**Oryza sativa OJ1003_C06.101, Uncharacterized protein**

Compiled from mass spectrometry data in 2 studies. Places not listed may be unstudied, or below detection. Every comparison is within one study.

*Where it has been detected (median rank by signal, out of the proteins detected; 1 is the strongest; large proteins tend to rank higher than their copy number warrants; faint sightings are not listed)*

• seed; no. 3000 of 6000 (1 study)
• leaf; no. 4500 of 7500 (1 study)

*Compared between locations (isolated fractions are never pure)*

• seed vs leaf, in Oryza sativa: 3.9-fold higher (n=3)